CD2-associated protein (CD2AP), Homo sapiens [Q9Y5K6] (entries 1 to 259 of 1038)

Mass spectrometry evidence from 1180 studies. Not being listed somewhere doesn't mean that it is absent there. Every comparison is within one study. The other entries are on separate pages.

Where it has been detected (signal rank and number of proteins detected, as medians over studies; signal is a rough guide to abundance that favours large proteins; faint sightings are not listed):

* K029A cells; rank 210 of 6600 (1 study)
* HK-2 cells (Homo sapiens with Severe acute respiratory syndrome coronavirus 2); rank 200 of 4300 (1 study)
* mammary xenograft tumor (Homo sapiens with Mus musculus); rank 310 of 8100 (1 study)
* BeWo b30 cells; rank 230 of 4000 (1 study)
* RC-K8 cells; rank 320 of 7800 (1 study)
* mammary epithelial and breast cancer cell lines; rank 240 of 4300 (1 study)
* Panc 10.05 cells; rank 280 of 5500 (1 study)
* JJN-3 cells; rank 370 of 8400 (1 study)
* luminal progenitor cells; rank 310 of 5800 (1 study)
* kidney tubular epithelial cells; rank 400 of 9200 (1 study)
* MEL202 R625G-DEG cells; rank 380 of 7900 (1 study)
* NCI-H1568 cells; rank 400 of 7200 (1 study)
* OCI-Ly1 cells; rank 430 of 7900 (1 study)
* GP2d cells; rank 390 of 6200 (1 study)
* pancreatic cancer cell lines; rank 300 of 3500 (1 study)
* SNU-C5 cells; rank 500 of 8000 (1 study)
* HCCLM3 cells; rank 430 of 5800 (1 study)
* SNU-C5 cells (Homo sapiens with Escherichia coli); rank 540 of 9100 (1 study)
* MCF7 and T47D cells; rank 500 of 7400 (1 study)
* ABC-1 cells; rank 340 of 3300 (1 study)
* tumor; rank 460 of 6200 (1 study)
* EGI-1 cells; rank 460 of 5800 (1 study)
* RERF-LC-KJ cells; rank 350 of 3300 (1 study)
* IGROV1 cells; rank 450 of 5200 (1 study)
* renal proximal tubular epithelial cells (Homo sapiens with BK polyomavirus); rank 550 of 7500 (1 study)
* renal proximal tubular epithelial cells; rank 580 of 7500 (1 study)
* HLE-B3 cells; rank 460 of 4600 (1 study)
* NCI-H929 cells; rank 620 of 8500 (1 study)
* MDA-MB-231-LM2 cells; rank 510 of 5600 (1 study)
* NALM-6 cells; rank 620 of 8100 (1 study)
* RPTEC/TERT1 cells; rank 400 of 3300 (2 studies, 330 to 460)
* urothelial cells; rank 600 of 7500 (1 study)
* LS180 cells; rank 730 of 11000 (1 study)
* ovarian clear cell carcinoma cells; rank 550 of 6100 (1 study)
* giant cell tumor of bone cells; rank 590 of 7000 (1 study)
* SNU-423 cells; rank 590 of 6600 (1 study)
* dermal microvascular endothelial cells; rank 610 of 6700 (2 studies, 480 to 740)
* SW1990 cells; rank 630 of 7000 (1 study)
* urothelial cells (Homo sapiens with BK polyomavirus); rank 660 of 7500 (1 study)
* MRC-5 cells (Homo sapiens with Simian adenovirus Y25 with Severe acute respiratory syndrome coronavirus 2); rank 590 of 5900 (1 study)
* intestinal epithelial cell monolayers; rank 610 of 5500 (1 study)
* A431/CCKBR cells; rank 510 of 3500 (1 study)
* osteosarcoma cells; rank 740 of 7100 (1 study)
* low-grade serous ovarian carcinoma cell lines; rank 650 of 5500 (1 study)
* SNU-387 cells; rank 700 of 6300 (2 studies, 170 to 1200)
* SK-BR-3 cells; rank 670 of 5700 (2 studies, 620 to 710)
* LM2 cells; rank 770 of 7400 (1 study)
* Calu-3 cells (Homo sapiens with Severe acute respiratory syndrome coronavirus 2); rank 780 of 7400 (4 studies, 350 to 810)
* OKF6/TERT1 cells; rank 600 of 4100 (1 study)
* Hep3B2.1-7 cells; rank 760 of 6600 (1 study)
* cultured breast cell line; rank 780 of 6900 (1 study)
* fibroblasts (Homo sapiens with Murine respirovirus); rank 810 of 7300 (1 study)
* HFFF2 cells (Homo sapiens with Human betaherpesvirus 5); rank 780 of 6800 (1 study)
* HMy2.C1R cells; rank 840 of 7700 (1 study)
* naive pluripotent stem cells; rank 630 of 4300 (1 study)
* intestinal organoids; rank 330 of 1200 (2 studies, 300 to 370)
* TT cells; rank 890 of 8100 (1 study)
* SKOV3-IP1 cells; rank 790 of 6300 (1 study)
* HMC3 cells; rank 900 of 8100 (2 studies, 580 to 1200)
* DU145 cells; rank 790 of 6200 (2 studies, 780 to 800)
* CD4+CCR6+ T cells; rank 710 of 5000 (1 study)
* Caco-2 cells (Homo sapiens with Severe acute respiratory syndrome coronavirus 2); rank 720 of 5100 (4 studies, 430 to 900)
* intestinal organoid monolayers (Homo sapiens with microbial community); rank 810 of 6300 (1 study)
* platelets; rank 610 of 3500 (5 studies, 380 to 2200)
* pleura; rank 770 of 5500 (1 study)
* honeycomb cyst airway; rank 620 of 3500 (1 study)
* ERα-CALUX cells; rank 720 of 4700 (1 study)
* amniotic fluid; rank 440 of 1800 (1 study)
* stem cell-derived cerebral organoids; rank 790 of 5600 (1 study)
* GSC456 glioblastoma stem cells; rank 890 of 7000 (1 study)
* MKN45 cells; rank 520 of 2400 (1 study)
* RCC4 cells; rank 850 of 6300 (1 study)
* A549-hACE2 cells; rank 880 of 6700 (1 study)
* A549-hACE2 cells (Homo sapiens with Severe acute respiratory syndrome coronavirus 2); rank 880 of 6700 (1 study)
* pancreatic duct-like organoids; rank 780 of 5200 (2 studies, 660 to 900)
* Ishikawa cells; rank 800 of 5400 (2 studies, 710 to 890)
* SK-N-BE(2) cells (Homo sapiens with Human alphaherpesvirus 3); rank 820 of 5600 (1 study)
* OE19 cells; rank 630 of 3200 (1 study)
* SaOS-2 cells; rank 810 of 5400 (2 studies, 690 to 930)
* trophoblast stem cells; rank 800 of 5200 (2 studies, 460 to 1100)
* MDA-MB-468 cells; rank 820 of 5600 (5 studies, 390 to 1900)
* peripheral blood mononuclear cells; rank 870 of 6100 (4 studies, 480 to 1800)
* colon goblet cells; rank 920 of 6800 (1 study)
* PNT1A cells; rank 820 of 5300 (1 study)
* 293T cells (Homo sapiens with Severe acute respiratory syndrome coronavirus 2); rank 990 of 7600 (1 study)
* AsPC-1 cells; rank 730 of 4000 (3 studies, 400 to 800)
* HUVEC-CS cells; rank 890 of 5900 (1 study)
* COR-L24 cells; rank 1100 of 8500 (1 study)
* SK-MEL-28 cells; rank 1200 of 11000 (1 study)
* MOLT-4 cells; rank 880 of 5600 (2 studies, 840 to 910)
* SET-2 cells; rank 900 of 5900 (1 study)
* spleen; rank 670 of 3200 (1 study)
* glomerulus; rank 510 of 1800 (4 studies, 360 to 730)
* Calu-3 cells; rank 1000 of 7400 (2 studies, 790 to 1300)
* C3A cells; rank 700 of 3400 (1 study)
* A549 cells (Homo sapiens with Simian adenovirus Y25 with Severe acute respiratory syndrome coronavirus 2); rank 960 of 6400 (1 study)
* MelJuSo cells; rank 980 of 6700 (1 study)
* T2 cells; rank 820 of 4700 (1 study)
* HPAF-II cells; rank 630 of 2700 (3 studies, 460 to 730)
* enteroids; rank 960 of 6300 (1 study)
* small airway; rank 620 of 2600 (1 study)
* HaCaT cells (Homo sapiens with Human alphaherpesvirus 1); rank 920 of 5800 (1 study)
* trophectoderm-like cells; rank 1100 of 8600 (1 study)
* H441 cells; rank 1100 of 7600 (3 studies, 840 to 1800)
* endothelial cells; rank 810 of 4300 (1 study)
* 22Rv1 cells; rank 890 of 5200 (7 studies, 280 to 1700)
* internal thoracic artery endothelial cells; rank 680 of 3000 (1 study)
* HFFF-TERT fibroblasts (Homo sapiens with Human betaherpesvirus 5); rank 1000 of 7000 (2 studies, 830 to 1200)
* HFE145 cells; rank 610 of 2400 (1 study)
* CaOV3 cells; rank 890 of 5000 (1 study)
* PL45 cells; rank 620 of 2500 (1 study)
* 1321N1 cells; rank 1300 of 11000 (1 study)
* KARPAS-45 cells; rank 730 of 3400 (1 study)
* kidney tubulointerstitium; rank 1000 of 6800 (1 study)
* OECM-1 cells; rank 1000 of 6700 (1 study)
* CFPAC-1 cells; rank 600 of 2200 (2 studies, 520 to 680)
* bone marrow reticulocytes; rank 540 of 1700 (1 study)
* ARPE-19 cells; rank 1000 of 6600 (2 studies, 910 to 1200)
* triple-negative breast cancer cells; rank 620 of 2300 (1 study)
* iPSC-derived retinal pigment epithelium; rank 1100 of 7600 (1 study)
* kidney tubules; rank 920 of 5000 (1 study)
* HT-29 cells; rank 1100 of 7100 (6 studies, 410 to 1800)
* Ramos cells; rank 970 of 5500 (4 studies, 880 to 1800)
* AC16 cells (Homo sapiens with Severe acute respiratory syndrome coronavirus 2); rank 870 of 4400 (1 study)
* pancreatic tumor epithelium; rank 740 of 3200 (1 study)
* T-REx-293 cells; rank 1100 of 7100 (2 studies, 800 to 1400)
* chorionic villus; rank 340 of 680 (1 study)
* SW1710 cells; rank 660 of 2500 (1 study)
* THP-1 macrophages (Homo sapiens with Vaccinia virus); rank 1100 of 7200 (1 study)
* LS1034 cells; rank 1200 of 7900 (1 study)
* Huh7 cells (Homo sapiens with Severe acute respiratory syndrome coronavirus 2); rank 1000 of 5900 (2 studies, 640 to 1400)
* SK-HEP-1 cells; rank 800 of 3600 (1 study)
* HCC827 cells; rank 890 of 4500 (2 studies, 350 to 1400)
* thymus; rank 740 of 3100 (1 study)
* blood platelets; rank 680 of 2600 (4 studies, 510 to 870)
* bronchial epithelial cells (Homo sapiens with Severe acute respiratory syndrome-related coronavirus); rank 980 of 5400 (1 study)
* bronchial epithelial cells (Homo sapiens with Severe acute respiratory syndrome coronavirus 2); rank 980 of 5400 (1 study)
* HCC1937 cells; rank 860 of 4100 (1 study)
* ACH-3P cells; rank 690 of 2600 (1 study)
* CHME3 cells; rank 830 of 3800 (1 study)
* T-ALL cells; rank 1200 of 7500 (1 study)
* HEK293 Flp-In cells; rank 1300 of 8400 (1 study)
* Huh7 cells (Homo sapiens with SARS coronavirus); rank 1100 of 6500 (1 study)
* B cells; rank 970 of 4900 (2 studies, 420 to 1500)
* lymphoblastoid cells; rank 830 of 3600 (2 studies, 650 to 1000)
* fibroblasts (Homo sapiens with human cytomegalovirus); rank 1100 of 6600 (1 study)
* OMM2.5 cells; rank 800 of 3400 (1 study)
* colon cancer cells; rank 1100 of 6100 (1 study)
* glomeruli; rank 560 of 1600 (3 studies, 250 to 1200)
* JeKo-1 cells; rank 1000 of 5500 (1 study)
* SW480 and SW620 cells; rank 850 of 3700 (1 study)
* OVSAHO cells; rank 990 of 5000 (1 study)
* fibroblasts (Homo sapiens with Human betaherpesvirus 5); rank 1200 of 6900 (1 study)
* cholangiocytes; rank 1200 of 7500 (1 study)
* BT-20 cells; rank 1100 of 6000 (2 studies)
* Caco-2 cells; rank 990 of 4900 (6 studies, 750 to 3100)
* lymphoma cell lines; rank 1400 of 9100 (1 study)
* hESC-derived organoids; rank 1200 of 7200 (1 study)
* JSQ-3 cells; rank 810 of 3300 (1 study)
* lung microvascular endothelial cells; rank 970 of 4600 (1 study)
* prostate tumor orthograft (Homo sapiens with Mus musculus); rank 780 of 3000 (1 study)
* gastric cancer cell lines; rank 1200 of 7500 (1 study)
* induced pluripotent stem cells; rank 1200 of 7200 (19 studies, middle half 1000 to 1600)
* JHOC-5 cells; rank 1200 of 6900 (2 studies, 930 to 1400)
* NCI-H23 cells; rank 1100 of 5400 (2 studies, 860 to 1300)
* 1BR3-hTERT cells; rank 1200 of 7400 (1 study)
* stem cell-derived islets; rank 990 of 4700 (1 study)
* colon mucosa; rank 890 of 3700 (4 studies, 620 to 1300)
* HEL92.1.7 cells; rank 1100 of 5800 (1 study)
* K562 cells; rank 1100 of 5900 (23 studies, middle half 760 to 1300)
* LNCaP AI cells; rank 1200 of 6700 (1 study)
* OVCAR-3 cells; rank 1300 of 7300 (3 studies, 1100 to 1300)
* MDA-MB-231 cells; rank 1000 of 4600 (36 studies, middle half 840 to 1400)
* hepatocyte-like cells; rank 850 of 3300 (1 study)
* ACHN cells; rank 870 of 3400 (1 study)
* GAMG cells; rank 1200 of 7000 (2 studies, 990 to 1500)
* colon organoids; rank 860 of 3300 (3 studies, 600 to 1500)
* Flp-In 293 cells; rank 1300 of 7700 (1 study)
* metastatic pancreatic ductal adenocarcinoma tumor; rank 1200 of 7000 (1 study)
* blood serum; rank 540 of 1300 (1 study)
* hepatic progenitor cells; rank 860 of 3400 (1 study)
* patient-derived tumoroids; rank 1200 of 6600 (1 study)
* NT2 cells; rank 1200 of 6100 (2 studies, 1100 to 1300)
* MDA-MB-415 cells; rank 950 of 4000 (1 study)
* memory T cells; rank 1100 of 5500 (1 study)
* OV81.2 cells; rank 1300 of 7200 (1 study)
* BT-474 cells; rank 1200 of 5800 (4 studies, 410 to 1500)
* HPAC cells; rank 990 of 4300 (2 studies, 930 to 1000)
* UT-7 cells; rank 1200 of 5900 (1 study)
* OVCAR-8 cells; rank 1200 of 6300 (2 studies, 460 to 2000)
* hTERT RPE-1 cells; rank 1300 of 7100 (3 studies, 710 to 1400)
* TIG-3 cells; rank 1200 of 6700 (1 study)
* PSN1 cells; rank 1400 of 8900 (1 study)
* cancer-associated fibroblasts; rank 1300 of 6700 (2 studies, 1000 to 1500)
* synovial fibroblasts; rank 980 of 4100 (2 studies, 260 to 1700)
* U2OS cells; rank 1100 of 5000 (19 studies, middle half 810 to 1400)
* temporal artery; rank 990 of 4200 (1 study)
* A1847 cells; rank 1000 of 4400 (1 study)
* naive T cells; rank 1100 of 5400 (1 study)
* urothelial tumor cells; rank 940 of 3700 (1 study)
* CD3+ T cells; rank 860 of 3100 (1 study)
* osteoblasts; rank 1300 of 7100 (1 study)
* MEG-01 cells; rank 1300 of 7300 (2 studies, 1100 to 1500)
* kidney cortex; rank 1100 of 4600 (2 studies, 870 to 1300)
* HFFF2 cells; rank 1300 of 6700 (1 study)
* MRC-5 cells; rank 1100 of 4700 (2 studies, 660 to 1500)
* epithelium overlying fibroblastic foci; rank 800 of 2500 (1 study)
* podocytes; rank 820 of 2700 (2 studies, 700 to 940)
* colorectal tumor; rank 1100 of 5100 (4 studies, 950 to 1200)
* intestine; rank 740 of 2200 (1 study)
* BT-549 cells; rank 1300 of 7000 (3 studies, 1200 to 2200)
* choroid plexus organoids; rank 1300 of 6300 (1 study)
* liver spheroids; rank 1200 of 5900 (1 study)
* BxPC-3 cells; rank 930 of 3300 (3 studies, 930 to 1100)
* pericytes (Homo sapiens with Severe acute respiratory syndrome coronavirus 2); rank 1300 of 6500 (1 study)
* U-87 MG cells; rank 1200 of 5200 (4 studies, 910 to 1400)
* RKO cells; rank 1200 of 5200 (9 studies)
* NUGC-4 cells; rank 780 of 2300 (1 study)
* ovarian carcinoma; rank 1100 of 4400 (1 study)
* ovarian tumor; rank 1400 of 7300 (3 studies, 840 to 1500)
* urothelial tumoroids; rank 1000 of 3800 (1 study)
* WM239A cells; rank 1400 of 7200 (1 study)
* VL-17A cells; rank 1300 of 6100 (1 study)
* coronary artery endothelial cells; rank 1000 of 3900 (4 studies, 540 to 2000)
* T47D cells; rank 1100 of 4800 (7 studies, 290 to 1900)
* pancreatic neuroendocrine neoplasm; rank 1400 of 7000 (1 study)
* ChiPS4 cells; rank 1000 of 3900 (1 study)
* AGS cells; rank 1200 of 5300 (3 studies, 1100 to 1500)
* LNCaP cells; rank 1300 of 6000 (7 studies, 560 to 1700)
* A431 cells; rank 1300 of 6200 (4 studies, 680 to 2100)
* HUVEC; rank 1300 of 6500 (5 studies, 850 to 2800)
* CD34+ hematopoietic stem/progenitor cells; rank 1400 of 7000 (1 study)
* KG-1a cells; rank 1300 of 6000 (1 study)
* VCaP cells; rank 1300 of 6300 (2 studies, 800 to 1900)
* A549 cells (Homo sapiens with Influenza A virus); rank 1400 of 7100 (4 studies, 1300 to 2000)
* embryonic stem cells; rank 1400 of 7100 (6 studies, 730 to 1800)
* HCT-15 cells; rank 1300 of 5900 (2 studies, 950 to 1700)
* Caki-1 cells; rank 900 of 2800 (2 studies, 860 to 940)
* Caki-2 cells; rank 980 of 3300 (1 study)
* Huh1 cells; rank 1300 of 5900 (2 studies)
* SQ20B cells; rank 980 of 3200 (1 study)
* NCI-H660 cells; rank 1700 of 9500 (1 study)
* pericytes (Homo sapiens with Human immunodeficiency virus 1 with Severe acute respiratory syndrome coronavirus 2); rank 1400 of 6500 (1 study)
* BEAS-2B cells; rank 1200 of 5100 (2 studies, 1100 to 1400)
* DLD-1 cells; rank 1100 of 3800 (9 studies, middle half 940 to 1200)
* MKL-1 cells (Homo sapiens with Merkel cell polyomavirus); rank 1100 of 3900 (1 study)
* NCI-H838 cells; rank 970 of 3100 (1 study)
* iPSC-derived macrophages; rank 1300 of 5300 (3 studies, 960 to 2100)
* embryoid bodies; rank 1500 of 7200 (1 study)
* colorectal cancer organoids; rank 1400 of 6200 (3 studies, 310 to 1900)
* conventional CD4+ T cells; rank 960 of 3000 (1 study)
* HEK293 cells; rank 1400 of 5900 (49 studies, middle half 1000 to 1800)
* NIH:OVCAR-3 cells; rank 1200 of 4900 (1 study)
* SKM-1 cells; rank 1400 of 6000 (1 study)
* HCT116 cells; rank 1300 of 5400 (32 studies, middle half 1100 to 1900)
* glioblastoma cells; rank 1500 of 7200 (3 studies, 850 to 3000)
* MFM223 and MDA-MB-231 cells; rank 1500 of 6900 (1 study)
* KGN cells; rank 1100 of 4100 (3 studies, 810 to 1300)
* skin-derived mast cells; rank 1100 of 4100 (1 study)